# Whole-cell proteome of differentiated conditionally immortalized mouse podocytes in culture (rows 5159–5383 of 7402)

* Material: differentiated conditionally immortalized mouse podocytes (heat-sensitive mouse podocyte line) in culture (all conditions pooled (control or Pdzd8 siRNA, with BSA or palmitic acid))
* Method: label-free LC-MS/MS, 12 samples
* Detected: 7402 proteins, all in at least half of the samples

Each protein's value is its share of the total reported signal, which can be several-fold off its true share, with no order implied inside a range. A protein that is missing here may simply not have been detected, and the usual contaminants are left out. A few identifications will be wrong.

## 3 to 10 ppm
symbol,description
Abhd13,Protein ABHD13
Abitram,Protein Abitram
Abl1,Tyrosine-protein kinase ABL1
Acot8,Acyl-coenzyme A thioesterase 8
Adgra3,Adhesion G protein-coupled receptor A3
Ago3,Protein argonaute-3
Akap11,A kinase (PRKA) anchor protein 11
Aktip,AKT-interacting protein
Apbb1,Amyloid beta precursor protein binding family B member 1
Arhgap32,Rho GTPase-activating protein 32
Arnt,Aryl hydrocarbon receptor nuclear translocator
B1ARW8,Uncharacterized protein C1orf122 homolog
B4galt1,"Beta-1,4-galactosyltransferase 1"
Banp,Protein BANP
Bdnf,Neurotrophic factor BDNF precursor form
Brd1,Bromodomain-containing protein 1
Brix1,Ribosome biogenesis protein BRX1 homolog
Cacul1,CDK2-associated and cullin domain-containing protein 1
Card10,Caspase recruitment domain-containing protein 10
Castor2,Cytosolic arginine sensor for mTORC1 subunit 2
Ccbe1,Collagen and calcium-binding EGF domain-containing protein 1
Ccn5,CCN family member 5
Ccnyl1,Cyclin-Y-like protein 1
Celf2,CUGBP Elav-like family member 2
Cep43,Centrosomal protein 43
Clock,Circadian locomoter output cycles protein kaput
Cluap1,Clusterin-associated protein 1
Col6a3,"Collagen, type VI, alpha 3"
Cox6b1,Cytochrome c oxidase subunit 6B1
Cpn1,Carboxypeptidase N catalytic chain
Crebbp,Histone lysine acetyltransferase CREBBP
Cript,Cysteine-rich PDZ-binding protein
Ctdsp1,Carboxy-terminal domain RNA polymerase II polypeptide A small phosphatase 1
Ctla2a,Protein CTLA-2-alpha
Ctu1,Cytoplasmic tRNA 2-thiolation protein 1
D3Ertd751e,UPF0462 protein C4orf33 homolog
Dap,Death-associated protein 1
Dennd1b,DENN domain-containing protein 1B
Dhfr,Dihydrofolate reductase
Dhrs11,Dehydrogenase/reductase SDR family member 11
Dnajc5,DnaJ homolog subfamily C member 5
Dtx2,Probable E3 ubiquitin-protein ligase DTX2
Dtx3,Probable E3 ubiquitin-protein ligase DTX3
Dusp16,Dual specificity phosphatase 16
Dusp22,Dual specificity protein phosphatase 22
Elp6,Elongator complex protein 6
Ep300,Histone acetyltransferase p300
Ess2,Splicing factor ESS-2 homolog
Exoc3l4,Exocyst complex component 3-like protein 4
Exosc3,Exosome complex component RRP40
Exosc6,Exosome complex component MTR3
Fam118b,Protein FAM118B
Ferry3,FERRY endosomal RAB5 effector complex subunit 3
Foxo3,Forkhead box protein O3
Fzd2,Frizzled-2
Galt,Galactose-1-phosphate uridylyltransferase
Gbp3,Guanylate-binding protein 3
Gk,Glycerol kinase
Gmcl1,Germ cell-less protein-like 1
Gnb4,Guanine nucleotide-binding protein subunit beta-4
Gosr1,Golgi SNAP receptor complex member 1
Gpaa1,GPI-anchor transamidase component GPAA1
Gpat3,Glycerol-3-phosphate acyltransferase 3
Gtf2h1,General transcription factor IIH subunit 1
Gtpbp8,GTP-binding protein 8
Hcfc2,Host cell factor 2
Hgd,"Homogentisate 1,2-dioxygenase"
Hikeshi,Protein Hikeshi
Hnf1b,Hepatocyte nuclear factor 1-beta
Hoga1,"4-hydroxy-2-oxoglutarate aldolase, mitochondrial"
Hyal2,Hyaluronidase-2
Ift27,Intraflagellar transport protein 27 homolog
Ift56,Intraflagellar transport protein 56
Ilrun,Protein ILRUN
Ing4,Inhibitor of growth protein 4
Iqcb1,IQ calmodulin-binding motif-containing protein 1
Isoc1,Isochorismatase domain-containing protein 1
Kat14,Cysteine-rich protein 2-binding protein
Kat8,Histone acetyltransferase KAT8
Kdm1b,Lysine-specific histone demethylase 1B
Kiaa1549,UPF0606 protein KIAA1549
Klhl14,Kelch-like protein 14
Lbr,Delta(14)-sterol reductase LBR
Lgr4,Leucine-rich repeat-containing G-protein coupled receptor 4
Lias,"Lipoyl synthase, mitochondrial"
Lims2,LIM and senescent cell antigen-like-containing domain protein 2
Lox,Protein-lysine 6-oxidase
Lrp1b,Low-density lipoprotein receptor-related protein 1B
Luc7l3,Luc7-like protein 3
Ly96,Lymphocyte antigen 96
Maged1,Melanoma-associated antigen D1
Magi1,"Membrane-associated guanylate kinase, WW and PDZ domain-containing protein 1"
Mat1a,S-adenosylmethionine synthase isoform type-1
Mbtd1,MBT domain-containing protein 1
Mdp1,Magnesium-dependent phosphatase 1
Med20,Mediator of RNA polymerase II transcription subunit 20
Megf9,Multiple epidermal growth factor-like domains protein 9
Mettl9,Protein-L-histidine N-pros-methyltransferase
Mex3a,Mex3 RNA binding family member A
Mfsd1,Lysosomal dipeptide transporter MFSD1
Mix23,Protein MIX23
Mmp15,Matrix metalloproteinase-15
Mon1b,Vacuolar fusion protein MON1 homolog B
Morf4l1,Mortality factor 4-like protein 1
Mphosph8,M-phase phosphoprotein 8
Mrpl17,Large ribosomal subunit protein bL17m
Mrpl28,Large ribosomal subunit protein bL28m
Mrpl55,Large ribosomal subunit protein mL55
Mrps33,Small ribosomal subunit protein mS33
N4bp3,NEDD4-binding protein 3
Nars2,Asparaginyl-tRNA synthetase
Nbeal2,Neurobeachin-like protein 2
Ndst1,Bifunctional heparan sulfate N-deacetylase/N-sulfotransferase 1
Nelfa,Negative elongation factor A
Neo1,Neogenin
Nfatc3,"Nuclear factor of activated T-cells, cytoplasmic 3"
Ngdn,Neuroguidin
Nhsl2,NHS-like protein 2
Nlgn4l,Neuroligin 4-like
Nnmt,Nicotinamide N-methyltransferase
Nol6,Nucleolar protein 6
Nrbf2,Nuclear receptor-binding factor 2
Nrm,Nurim
Nsd2,Histone-lysine N-methyltransferase NSD2
Nsmaf,Protein FAN
Ntm,Neurotrimin
Ntmt1,N-terminal Xaa-Pro-Lys N-methyltransferase 1
P33monox,Putative monooxygenase p33MONOX
Pbx1,Pre-B-cell leukemia transcription factor 1
Pde7a,"High affinity 3',5'-cyclic-AMP phosphodiesterase 7A"
Pdxp,Chronophin
Pex7,Peroxisomal targeting signal 2 receptor
Phka1,"Phosphorylase b kinase regulatory subunit alpha, skeletal muscle isoform"
Phyhipl,Phytanoyl-CoA hydroxylase-interacting protein-like
Pias2,E3 SUMO-protein ligase PIAS2
Pias4,E3 SUMO-protein ligase PIAS4
Pign,GPI ethanolamine phosphate transferase 1
Pkd1,Polycystin-1
Polr1g,DNA-directed RNA polymerase I subunit RPA34
Polr3d,DNA-directed RNA polymerase III subunit RPC4
Polr3e,DNA-directed RNA polymerase III subunit RPC5
Ppig,Peptidyl-prolyl cis-trans isomerase G
Ppp1r9a,Neurabin I
Prkx,cAMP-dependent protein kinase catalytic subunit PRKX
Prorp,Mitochondrial ribonuclease P catalytic subunit
Proser1,Proline and serine-rich protein 1
Prpf38b,Pre-mRNA-splicing factor 38B
Ptprf,Receptor-type tyrosine-protein phosphatase F
Q3TQI7,Splicing factor C9orf78 homolog
Q8R3Y5,Uncharacterized protein C19orf47 homolog
Rab20,Ras-related protein Rab-20
Rassf8,Ras association domain-containing protein 8
Rbm45,RNA-binding protein 45
Rcor3,REST corepressor 3
Recql,ATP-dependent DNA helicase Q1
Rfx1,MHC class II regulatory factor RFX1
Rfxap,Regulatory factor X-associated protein
Rhog,Rho-related GTP-binding protein RhoG
Rims2,Regulating synaptic membrane exocytosis protein 2
Riok2,Serine/threonine-protein kinase RIO2
Rmnd1,Required for meiotic nuclear division protein 1 homolog
Rogdi,Protein rogdi homolog
Rpusd2,Pseudouridylate synthase RPUSD2
Rrp12,RRP12-like protein
Sar1b,Small COPII coat GTPase SAR1B
Sema4b,Semaphorin-4B
Sema4c,Semaphorin-4C
Sfxn2,Sideroflexin-2
Sh3bp1,SH3 domain-binding protein 1
Sipa1l3,Signal-induced proliferation-associated 1-like protein 3
Sirt4,"NAD-dependent protein lipoamidase sirtuin-4, mitochondrial"
Slc1a5,Neutral amino acid transporter B(0)
Slc20a1,Sodium-dependent phosphate transporter 1
Slc25a15,Mitochondrial ornithine transporter 1
Slc25a21,Mitochondrial 2-oxodicarboxylate carrier
Slc25a40,Mitochondrial glutathione transporter SLC25A40
Slc25a51,Mitochondrial nicotinamide adenine dinucleotide transporter SLC25A51
Slc30a5,Proton-coupled zinc antiporter SLC30A5
Slc36a1,Proton-coupled amino acid transporter 1
Smad5,Mothers against decapentaplegic homolog 5
Snf8,Vacuolar-sorting protein SNF8
Snx14,Sorting nexin-14
Sos2,Son of sevenless homolog 2
Spata2l,Spermatogenesis-associated protein 2-like protein
Spen,Msx2-interacting protein
Spon1,Spondin-1
Spp1,Osteopontin
Spty2d1,Protein SPT2 homolog
Srd5a1,3-oxo-5-alpha-steroid 4-dehydrogenase 1
Srp9,Signal recognition particle 9 kDa protein
Stx11,Syntaxin-11
Surf6,Surfeit locus protein 6
Sync,Syncoilin
Taok2,Serine/threonine-protein kinase TAO2
Tbpl1,TATA box-binding protein-like 1
Tead1,Transcriptional enhancer factor TEF-1
Tfeb,Transcription factor EB
Tgfbr1,TGF-beta receptor type-1
Timm29,Mitochondrial import inner membrane translocase subunit Tim29
Tlk2,Serine/threonine-protein kinase tousled-like 2
Tmem87b,Transmembrane protein 87B
Tomm40l,Mitochondrial import receptor subunit TOM40B
Trappc5,Trafficking protein particle complex subunit 5
Trim65,E3 ubiquitin-protein ligase TRIM65
Trpm4,Transient receptor potential cation channel subfamily M member 4
Ttpal,Alpha-tocopherol transfer protein-like
Unk,RING finger protein unkempt homolog
Uqcc1,Ubiquinol-cytochrome c reductase complex assembly factor 1
Uqcrb,Cytochrome b-c1 complex subunit 7
Urgcp,Up-regulator of cell proliferation
Usp33,Ubiquitin carboxyl-terminal hydrolase 33
Vmp1,Vacuole membrane protein 1
Wdr46,WD repeat-containing protein 46
Wdr54,WD repeat-containing protein 54
Wnt7b,Protein Wnt-7b
Wwox,WW domain-containing oxidoreductase
Xylt2,Xylosyltransferase 2
Zbtb7a,Zinc finger and BTB domain-containing protein 7A
Zc3h4,Zinc finger CCCH domain-containing protein 4
Zfp36l2,mRNA decay activator protein ZFP36L2
Zhx2,Zinc fingers and homeoboxes protein 2
Zhx3,Zinc fingers and homeoboxes protein 3
Zkscan3,Zinc finger protein with KRAB and SCAN domains 3
Zmym2,Zinc finger MYM-type protein 2
Zwint,Outer kinetochore KNL1 complex subunit ZWINT